ACAT1 Acetyl-CoA acetyltransferase, mitochondrial in Bos taurus [Q29RZ0]

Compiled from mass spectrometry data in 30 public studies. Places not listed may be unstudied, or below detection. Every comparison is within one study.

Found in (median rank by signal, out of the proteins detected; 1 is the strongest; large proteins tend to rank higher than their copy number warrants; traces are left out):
liver: no. 10 of 720 (1 study)
kidney: no. 93 of 5200 (1 study)
rumen wall: no. 36 of 560 (1 study)
granulosa cells: no. 99 of 4100 (1 study)
4-6 cell embryo: no. 88 of 1600 (1 study)
8-12 cell embryo: no. 97 of 1600 (1 study)
embryo: no. 110 of 1700 (1 study)
arcuate nucleus: no. 280 of 4300 (1 study)
rumen epithelium: no. 240 of 3000 (1 study)
oocytes: no. 120 of 700 (2 studies, 110 to 130)
blastocyst: no. 220 of 2200 (2 studies, 180 to 260)
sperm: no. 210 of 1700 (3 studies, 190 to 230)
anterior pituitary: no. 330 of 3800 (1 study)
cumulus cells: no. 250 of 2100 (1 study)
longissimus thoracis muscle: no. 170 of 600 (1 study)
testis: no. 600 of 4400 (1 study)
corpus luteum: no. 380 of 1700 (1 study)
foodcrust: no. 140 of 230 (1 study)
MDBK cells (Bos taurus with Caprine alphaherpesvirus 1): no. 570 of 3100 (1 study)
MDBK cells: no. 610 of 3100 (1 study)
myoblasts: no. 760 of 4800 (1 study)
skeletal muscle: no. 380 of 940 (1 study)
endometrial epithelial cells: no. 510 of 1700 (1 study)
cerebral cortex: no. 470 of 1200 (1 study)
submandibular gland: no. 1000 of 3100 (1 study)
milk somatic cells: no. 810 of 1500 (1 study)

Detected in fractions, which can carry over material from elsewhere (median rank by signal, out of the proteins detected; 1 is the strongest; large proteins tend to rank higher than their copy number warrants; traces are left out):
heart, mitochondria: no. 99 of 3500 (1 study)
oviduct, decellularized extracellular matrix: no. 660 of 2500 (1 study)
rod outer segments, membranes: no. 830 of 2900 (1 study)

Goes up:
estrous cycle day 8-12 vs day 5-7, in corpus luteum of German Fleckvieh dairy cows: 1.9x (n=8)
pregnancy month >7 vs month 1-2, in corpus luteum of German Fleckvieh dairy cows: 1.8x (n=8)
conventional differentiation medium vs undifferentiated myoblasts in myoblast medium, in primary bovine myoblast lines derived from skeletal muscle and expanded in culture: 2.1x (n=2)

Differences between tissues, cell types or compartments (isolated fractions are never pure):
outer cortex region 1 vs outer cortex region 2, in insoluble fraction of lens cortex fiber cells from bovine lenses: 2.7x lower (n=4)